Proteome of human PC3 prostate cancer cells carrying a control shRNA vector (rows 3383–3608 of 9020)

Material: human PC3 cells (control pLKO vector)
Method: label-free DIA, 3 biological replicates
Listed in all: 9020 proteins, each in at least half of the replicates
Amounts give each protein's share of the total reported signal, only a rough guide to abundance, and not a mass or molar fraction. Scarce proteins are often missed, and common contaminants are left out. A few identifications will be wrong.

3383. E3 ubiquitin-protein ligase RING1 (RING1) [Q06587]  37 ppm
3384. AP-4 complex subunit sigma-1 (AP4S1) [Q9Y587]  37 ppm
3385. Evolutionarily conserved signaling intermediate in Toll pathway, mitochondrial (ECSIT) [Q9BQ95]  37 ppm
3386. Pannexin-1 (PANX1) [Q96RD7]  37 ppm
3387. GRIP1-associated protein 1 (GRIPAP1) [Q4V328]  37 ppm
3388. Deoxynucleotidyltransferase terminal-interacting protein 2 (DNTTIP2) [Q5QJE6]  37 ppm
3389. Ubiquinone biosynthesis protein COQ9, mitochondrial (COQ9) [O75208]  37 ppm
3390. Dual specificity mitogen-activated protein kinase kinase 4 (MAP2K4) [P45985]  37 ppm
3391. Thioredoxin-like protein 4A (TXNL4A) [P83876]  37 ppm
3392. Ubiquitin carboxyl-terminal hydrolase 19 (USP19) [O94966]  37 ppm
3393. BRISC complex subunit Abraxas 2 (ABRAXAS2) [Q15018]  37 ppm
3394. Secretory carrier-associated membrane protein 1 (SCAMP1) [O15126]  37 ppm
3395. Serine/threonine-protein kinase VRK3 (VRK3) [Q8IV63]  37 ppm
3396. DDB1- and CUL4-associated factor 1 (DCAF1) [Q9Y4B6]  37 ppm
3397. Small ribosomal subunit protein uS3m (MRPS24) [Q96EL2]  37 ppm
3398. Origin recognition complex subunit 5 (ORC5) [O43913]  37 ppm
3399. S1 RNA-binding domain-containing protein 1 (SRBD1) [Q8N5C6]  37 ppm
3400. Cell division cycle protein 27 homolog (CDC27) [P30260]  37 ppm
3401. Probable ribosome biogenesis protein RLP24 (RSL24D1) [Q9UHA3]  37 ppm
3402. Peptide-N(4)-(N-acetyl-beta-glucosaminyl)asparagine amidase (NGLY1) [Q96IV0]  37 ppm
3403. E3 ubiquitin-protein ligase makorin-2 (MKRN2) [Q9H000]  37 ppm
3404. cAMP-responsive element modulator (CREM) [Q03060]  37 ppm
3405. Cell surface hyaluronidase CEMIP2 (CEMIP2) [Q9UHN6]  37 ppm
3406. Proton-coupled zinc antiporter SLC30A9, mitochondrial (SLC30A9) [Q6PML9]  37 ppm
3407. Disco-interacting protein 2 homolog B (DIP2B) [Q9P265]  37 ppm
3408. DNA (cytosine-5)-methyltransferase 1 (DNMT1) [P26358]  37 ppm
3409. Protein S100-A4 (S100A4) [P26447]  37 ppm
3410. Integrator complex subunit 13 (INTS13) [Q9NVM9]  37 ppm
3411. Nectin-2 (NECTIN2) [Q92692]  37 ppm
3412. Syntaxin-5 (STX5) [Q13190]  37 ppm
3413. Transcription factor Jun (JUN) [P05412]  37 ppm
3414. Chitobiosyldiphosphodolichol beta-mannosyltransferase (ALG1) [Q9BT22]  37 ppm
3415. Cyclin-K (CCNK) [O75909]  37 ppm
3416. PITH domain-containing protein 1 (PITHD1) [Q9GZP4]  37 ppm
3417. Arf-GAP with SH3 domain, ANK repeat and PH domain-containing protein 1 (ASAP1) [Q9ULH1]  37 ppm
3418. Serine/threonine-protein phosphatase 2A 65 kDa regulatory subunit A beta isoform (PPP2R1B) [P30154]  37 ppm
3419. Mitochondrial intermembrane space import and assembly protein 40 (CHCHD4) [Q8N4Q1]  37 ppm
3420. Exocyst complex component 8 (EXOC8) [Q8IYI6]  37 ppm
3421. V-type proton ATPase subunit d 1 (ATP6V0D1) [P61421]  37 ppm
3422. Armadillo repeat-containing protein 10 (ARMC10) [Q8N2F6]  37 ppm
3423. Anoctamin-6 (ANO6) [Q4KMQ2]  37 ppm
3424. Dual specificity mitogen-activated protein kinase kinase 6 (MAP2K6) [P52564]  37 ppm
3425. Large ribosomal subunit protein mL66 (MRPS18A) [Q9NVS2]  37 ppm
3426. Prenylated Rab acceptor protein 1 (RABAC1) [Q9UI14]  37 ppm
3427. Integrator complex subunit 4 (INTS4) [Q96HW7]  37 ppm
3428. Protein FAM241B (FAM241B) [Q96D05]  37 ppm
3429. Vacuolar protein sorting-associated protein 18 homolog (VPS18) [Q9P253]  36 ppm
3430. Palmitoyltransferase ZDHHC3 (ZDHHC3) [Q9NYG2]  36 ppm
3431. MAP kinase-activated protein kinase 3 (MAPKAPK3) [Q16644]  36 ppm
3432. Ubiquinol-cytochrome c reductase complex assembly factor 2 (UQCC2) [Q9BRT2]  36 ppm
3433. U3 small nucleolar ribonucleoprotein protein MPP10 (MPHOSPH10) [O00566]  36 ppm
3434. NADH dehydrogenase [ubiquinone] 1 alpha subcomplex assembly factor 4 (NDUFAF4) [Q9P032]  36 ppm
3435. Protein SCAF11 (SCAF11) [Q99590]  36 ppm
3436. Collagen alpha-2(IV) chain (COL4A2) [P08572]  36 ppm
3437. Uridine-cytidine kinase 2 (UCK2) [Q9BZX2]  36 ppm
3438. Nucleolar protein 11 (NOL11) [Q9H8H0]  36 ppm
3439. Splicing factor, suppressor of white-apricot homolog (SFSWAP) [Q12872]  36 ppm
3440. Vacuolar protein sorting-associated protein 41 homolog (VPS41) [P49754]  36 ppm
3441. Protein kinase C iota type (PRKCI) [P41743]  36 ppm
3442. AP-1 complex subunit gamma-like 2 (AP1G2) [O75843]  36 ppm
3443. Syntaxin-binding protein 1 (STXBP1) [P61764]  36 ppm
3444. Egl nine homolog 1 (EGLN1) [Q9GZT9]  36 ppm
3445. Sorting nexin-8 (SNX8) [Q9Y5X2]  36 ppm
3446. Copper homeostasis protein cutC homolog (CUTC) [Q9NTM9]  36 ppm
3447. Microtubule cross-linking factor 1 (MTCL1) [Q9Y4B5]  36 ppm
3448. Galectin-3-binding protein (LGALS3BP) [Q08380]  36 ppm
3449. [Pyruvate dehydrogenase (acetyl-transferring)] kinase isozyme 3, mitochondrial (PDK3) [Q15120]  36 ppm
3450. Mediator of RNA polymerase II transcription subunit 17 (MED17) [Q9NVC6]  36 ppm
3451. Retrotransposon-derived protein PEG10 (PEG10) [Q86TG7]  36 ppm
3452. Signal transducer and activator of transcription 2 (STAT2) [P52630]  36 ppm
3453. Charged multivesicular body protein 1a (CHMP1A) [Q9HD42]  36 ppm
3454. Huntingtin (HTT) [P42858]  36 ppm
3455. Nuclear receptor 2C2-associated protein (NR2C2AP) [Q86WQ0]  36 ppm
3456. Serine/threonine-protein kinase D2 (PRKD2) [Q9BZL6]  36 ppm
3457. Ribosomal protein S6 kinase alpha-5 (RPS6KA5) [O75582]  36 ppm
3458. Ubiquitin-like modifier-activating enzyme 5 (UBA5) [Q9GZZ9]  36 ppm
3459. Protein C-mannosyl-transferase DPY19L1 (DPY19L1) [Q2PZI1]  36 ppm
3460. Nucleoside diphosphate kinase 3 (NME3) [Q13232]  36 ppm
3461. Negative elongation factor E (NELFE) [P18615]  36 ppm
3462. BLOC-1-related complex subunit 5 (BORCS5) [Q969J3]  36 ppm
3463. Ribosome-releasing factor 2, mitochondrial (GFM2) [Q969S9]  36 ppm
3464. Arginyl-tRNA--protein transferase 1 (ATE1) [O95260]  36 ppm
3465. Kinetochore-associated protein 1 (KNTC1) [P50748]  36 ppm
3466. GPI ethanolamine phosphate transferase 3, catalytic subunit (PIGO) [Q8TEQ8]  36 ppm
3467. HIG1 domain family member 2A, mitochondrial (HIGD2A) [Q9BW72]  36 ppm
3468. Large ribosomal subunit protein uL16m (MRPL16) [Q9NX20]  36 ppm
3469. Transmembrane protein 245 (TMEM245) [Q9H330]  36 ppm
3470. Contactin-associated protein 1 (CNTNAP1) [P78357]  36 ppm
3471. ATP-binding cassette sub-family D member 1 (ABCD1) [P33897]  36 ppm
3472. Gamma-adducin (ADD3) [Q9UEY8]  36 ppm
3473. Protein-S-isoprenylcysteine O-methyltransferase (ICMT) [O60725]  36 ppm
3474. Dephospho-CoA kinase domain-containing protein (DCAKD) [Q8WVC6]  36 ppm
3475. Glycerol kinase (GK) [P32189]  36 ppm
3476. LisH domain-containing protein ARMC9 (ARMC9) [Q7Z3E5]  35 ppm
3477. Nischarin (NISCH) [Q9Y2I1]  35 ppm
3478. Ubiquitin carboxyl-terminal hydrolase 16 (USP16) [Q9Y5T5]  35 ppm
3479. DNA polymerase delta subunit 2 (POLD2) [P49005]  35 ppm
3480. Leucine-rich repeat flightless-interacting protein 2 (LRRFIP2) [Q9Y608]  35 ppm
3481. Protein argonaute-3 (AGO3) [Q9H9G7]  35 ppm
3482. Starch-binding domain-containing protein 1 (STBD1) [O95210]  35 ppm
3483. Metalloproteinase inhibitor 2 (TIMP2) [P16035]  35 ppm
3484. Serine/threonine-protein phosphatase 6 regulatory subunit 1 (PPP6R1) [Q9UPN7]  35 ppm
3485. Phosphatidylserine synthase 2 (PTDSS2) [Q9BVG9]  35 ppm
3486. Transcription elongation factor SPT6 (SUPT6H) [Q7KZ85]  35 ppm
3487. Adhesion G-protein coupled receptor G6 (ADGRG6) [Q86SQ4]  35 ppm
3488. Integrator complex subunit 5 (INTS5) [Q6P9B9]  35 ppm
3489. Ras-related protein R-Ras2 (RRAS2) [P62070]  35 ppm
3490. Myelin expression factor 2 (MYEF2) [Q9P2K5]  35 ppm
3491. Oxysterol-binding protein-related protein 8 (OSBPL8) [Q9BZF1]  35 ppm
3492. Mitogen-activated protein kinase kinase kinase kinase 2 (MAP4K2) [Q12851]  35 ppm
3493. Paired amphipathic helix protein Sin3a (SIN3A) [Q96ST3]  35 ppm
3494. YTH domain-containing family protein 3 (YTHDF3) [Q7Z739]  35 ppm
3495. BRISC and BRCA1-A complex member 1 (BABAM1) [Q9NWV8]  35 ppm
3496. Testis-expressed protein 2 (TEX2) [Q8IWB9]  35 ppm
3497. COMM domain-containing protein 9 (COMMD9) [Q9P000]  35 ppm
3498. Soluble calcium-activated nucleotidase 1 (CANT1) [Q8WVQ1]  35 ppm
3499. Oxidation resistance protein 1 (OXR1) [Q8N573]  35 ppm
3500. Dihydroxyacetone phosphate acyltransferase (GNPAT) [O15228]  35 ppm
3501. Protein FAM177A1 (FAM177A1) [Q8N128]  35 ppm
3502. Serine/threonine-protein phosphatase 6 regulatory ankyrin repeat subunit A (ANKRD28) [O15084]  35 ppm
3503. WD repeat domain phosphoinositide-interacting protein 3 (WDR45B) [Q5MNZ6]  35 ppm
3504. CLIP-associating protein 1 (CLASP1) [Q7Z460]  35 ppm
3505. General transcription and DNA repair factor IIH helicase/translocase subunit XPB (ERCC3) [P19447]  35 ppm
3506. Serine incorporator 1 (SERINC1) [Q9NRX5]  35 ppm
3507. Barrier-to-autointegration factor (BANF1) [O75531]  35 ppm
3508. Protein disulfide isomerase CRELD1 (CRELD1) [Q96HD1]  35 ppm
3509. Pseudouridine-5'-phosphatase (PUDP) [Q08623]  35 ppm
3510. Rab proteins geranylgeranyltransferase component A 1 (CHM) [P24386]  35 ppm
3511. Dedicator of cytokinesis protein 5 (DOCK5) [Q9H7D0]  35 ppm
3512. RecQ-like DNA helicase BLM (BLM) [P54132]  35 ppm
3513. TOM1-like protein 2 (TOM1L2) [Q6ZVM7]  35 ppm
3514. COMM domain-containing protein 7 (COMMD7) [Q86VX2]  35 ppm
3515. Probable proline--tRNA ligase, mitochondrial (PARS2) [Q7L3T8]  35 ppm
3516. Nibrin (NBN) [O60934]  35 ppm
3517. Condensin complex subunit 3 (NCAPG) [Q9BPX3]  35 ppm
3518. Gigaxonin (GAN) [Q9H2C0]  35 ppm
3519. DET1- and DDB1-associated protein 1 (DDA1) [Q9BW61]  34 ppm
3520. Chromodomain-helicase-DNA-binding protein 1 (CHD1) [O14646]  34 ppm
3521. Disks large homolog 1 (DLG1) [Q12959]  34 ppm
3522. Activating signal cointegrator 1 complex subunit 3 (ASCC3) [Q8N3C0]  34 ppm
3523. Acyl-coenzyme A thioesterase 8 (ACOT8) [O14734]  34 ppm
3524. Spermatogenesis-defective protein 39 homolog (VIPAS39) [Q9H9C1]  34 ppm
3525. NmrA-like family domain-containing protein 1 (NMRAL1) [Q9HBL8]  34 ppm
3526. Serine/threonine-protein phosphatase 2A 56 kDa regulatory subunit alpha isoform (PPP2R5A) [Q15172]  34 ppm
3527. Large ribosomal subunit protein mL43 (MRPL43) [Q8N983]  34 ppm
3528. Formin-like protein 3 (FMNL3) [Q8IVF7]  34 ppm
3529. Very long chain fatty acid elongase 5 (ELOVL5) [Q9NYP7]  34 ppm
3530. Nucleoredoxin (NXN) [Q6DKJ4]  34 ppm
3531. Rhotekin (RTKN) [Q9BST9]  34 ppm
3532. Leupaxin (LPXN) [O60711]  34 ppm
3533. Arfaptin-2 (ARFIP2) [P53365]  34 ppm
3534. Chromatin target of PRMT1 protein (CHTOP) [Q9Y3Y2]  34 ppm
3535. [Pyruvate dehydrogenase (acetyl-transferring)] kinase isozyme 1, mitochondrial (PDK1) [Q15118]  34 ppm
3536. Plexin-B2 (PLXNB2) [O15031]  34 ppm
3537. Epiplakin (EPPK1) [P58107]  34 ppm
3538. DNA polymerase delta subunit 3 (POLD3) [Q15054]  34 ppm
3539. Peptidyl-prolyl cis-trans isomerase FKBP5 (FKBP5) [Q13451]  34 ppm
3540. SLAIN motif-containing protein 2 (SLAIN2) [Q9P270]  34 ppm
3541. GTP-binding protein 10 (GTPBP10) [A4D1E9]  34 ppm
3542. MICOS complex subunit MIC27 (APOOL) [Q6UXV4]  34 ppm
3543. Disintegrin and metalloproteinase domain-containing protein 9 (ADAM9) [Q13443]  34 ppm
3544. Serine/threonine-protein kinase Chk2 (CHEK2) [O96017]  34 ppm
3545. Inositol polyphosphate 4-phosphatase type II (INPP4B) [O15327]  34 ppm
3546. Syntaxin-4 (STX4) [Q12846]  34 ppm
3547. Polypeptide N-acetylgalactosaminyltransferase 1 (GALNT1) [Q10472]  34 ppm
3548. Tetratricopeptide repeat protein 19, mitochondrial (TTC19) [Q6DKK2]  34 ppm
3549. Receptor-type tyrosine-protein phosphatase alpha (PTPRA) [P18433]  34 ppm
3550. Conserved oligomeric Golgi complex subunit 5 (COG5) [Q9UP83]  34 ppm
3551. Serine/threonine-protein kinase WNK4 (WNK4) [Q96J92]  34 ppm
3552. Large ribosomal subunit protein uL1m (MRPL1) [Q9BYD6]  34 ppm
3553. Beta-1-syntrophin (SNTB1) [Q13884]  34 ppm
3554. Rho-related GTP-binding protein RhoG (RHOG) [P84095]  34 ppm
3555. ADP-ribosylhydrolase ARH3 (ADPRS) [Q9NX46]  34 ppm
3556. Short-chain dehydrogenase/reductase 3 (DHRS3) [O75911]  34 ppm
3557. GRAM domain-containing protein 2B (GRAMD2B) [Q96HH9]  34 ppm
3558. CAP-Gly domain-containing linker protein 1 (CLIP1) [P30622]  34 ppm
3559. Nuclear factor 1 X-type (NFIX) [Q14938]  34 ppm
3560. Cell growth-regulating nucleolar protein (LYAR) [Q9NX58]  34 ppm
3561. Parathymosin (PTMS) [P20962]  34 ppm
3562. mRNA export factor GLE1 (GLE1) [Q53GS7]  34 ppm
3563. Ubiquitin-associated protein 2 (UBAP2) [Q5T6F2]  34 ppm
3564. Nuclear cap-binding protein subunit 2 (NCBP2) [P52298]  34 ppm
3565. Neurofibromin (NF1) [P21359]  34 ppm
3566. Nucleolar pre-ribosomal-associated protein 1 (URB1) [O60287]  34 ppm
3567. Protein AATF (AATF) [Q9NY61]  34 ppm
3568. Adhesion G-protein coupled receptor F1 (ADGRF1) [Q5T601]  34 ppm
3569. Formylglycine-generating enzyme (SUMF1) [Q8NBK3]  34 ppm
3570. DnaJ homolog subfamily B member 4 (DNAJB4) [Q9UDY4]  34 ppm
3571. CCR4-NOT transcription complex subunit 9 (CNOT9) [Q92600]  34 ppm
3572. Leucine-rich repeat-containing protein 14 (LRRC14) [Q15048]  34 ppm
3573. BAG family molecular chaperone regulator 5 (BAG5) [Q9UL15]  34 ppm
3574. ER membrane protein complex subunit 6 (EMC6) [Q9BV81]  33 ppm
3575. mRNA decay activator protein ZFP36L1 (ZFP36L1) [Q07352]  33 ppm
3576. Negative elongation factor B (NELFB) [Q8WX92]  33 ppm
3577. Suppressor of fused homolog (SUFU) [Q9UMX1]  33 ppm
3578. N-acetylgalactosaminyltransferase 7 (GALNT7) [Q86SF2]  33 ppm
3579. SRSF protein kinase 2 (SRPK2) [P78362]  33 ppm
3580. E3 ubiquitin-protein ligase RING2 (RNF2) [Q99496]  33 ppm
3581. Mediator of RNA polymerase II transcription subunit 30 (MED30) [Q96HR3]  33 ppm
3582. COMM domain-containing protein 10 (COMMD10) [Q9Y6G5]  33 ppm
3583. Echinoderm microtubule-associated protein-like 3 (EML3) [Q32P44]  33 ppm
3584. Early endosome antigen 1 (EEA1) [Q15075]  33 ppm
3585. Coiled-coil domain-containing protein 137 (CCDC137) [Q6PK04]  33 ppm
3586. TBC1 domain family member 22A (TBC1D22A) [Q8WUA7]  33 ppm
3587. Ras-related protein Rab-33B (RAB33B) [Q9H082]  33 ppm
3588. RNA polymerase II subunit A C-terminal domain phosphatase (CTDP1) [Q9Y5B0]  33 ppm
3589. DNA-directed RNA polymerases I, II, and III subunit RPABC1 (POLR2E) [P19388]  33 ppm
3590. 5-phosphohydroxy-L-lysine phospho-lyase (PHYKPL) [Q8IUZ5]  33 ppm
3591. V-type proton ATPase subunit F (ATP6V1F) [Q16864]  33 ppm
3592. Protein argonaute-1 (AGO1) [Q9UL18]  33 ppm
3593. Integrator complex subunit 10 (INTS10) [Q9NVR2]  33 ppm
3594. Tyrosine-protein phosphatase non-receptor type 23 (PTPN23) [Q9H3S7]  33 ppm
3595. Proton-coupled zinc antiporter SLC30A1 (SLC30A1) [Q9Y6M5]  33 ppm
3596. RNA exonuclease 4 (REXO4) [Q9GZR2]  33 ppm
3597. Extracellular sulfatase Sulf-2 (SULF2) [Q8IWU5]  33 ppm
3598. Actin-binding LIM protein 3 (ABLIM3) [O94929]  33 ppm
3599. Transcription initiation factor IIE subunit beta (GTF2E2) [P29084]  33 ppm
3600. TBC1 domain family member 10B (TBC1D10B) [Q4KMP7]  33 ppm
3601. ATPase WRNIP1 (WRNIP1) [Q96S55]  33 ppm
3602. Large ribosomal subunit protein mL65 (MRPS30) [Q9NP92]  33 ppm
3603. Frataxin, mitochondrial (FXN) [Q16595]  33 ppm
3604. Magnesium-dependent phosphatase 1 (MDP1) [Q86V88]  33 ppm
3605. TATA-binding protein-associated factor 172 (BTAF1) [O14981]  33 ppm
3606. Nuclear transcription factor Y subunit gamma (NFYC) [Q13952]  33 ppm
3607. Integrator complex subunit 14 (INTS14) [Q96SY0]  33 ppm
3608. Zinc finger CCCH domain-containing protein 14 (ZC3H14) [Q6PJT7]  33 ppm